PF3D7_0520200 Mediator of RNA polymerase II transcription subunit 17, putative in Plasmodium falciparum

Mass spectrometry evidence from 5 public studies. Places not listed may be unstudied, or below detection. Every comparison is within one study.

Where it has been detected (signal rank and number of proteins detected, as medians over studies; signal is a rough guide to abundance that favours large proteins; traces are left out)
- gametocytes: #1000 of 4300 (1 study)
- asexual blood stage (Plasmodium falciparum with Homo sapiens): #1900 of 5900 (1 study)
- cultured cells: #1700 of 3800 (2 studies, 1400 to 2000)
- stage V gametocytes: #1400 of 2300 (1 study)

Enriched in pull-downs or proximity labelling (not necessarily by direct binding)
- streptavidin pull-downs from schizont-stage Plasmodium falciparum NF54 parasites cultured in human erythrocytes | PfSAMS-GFP-BirA pull-down vs wild-type NF54 control pull-down | quantified only in PfSAMS BioID (n=3)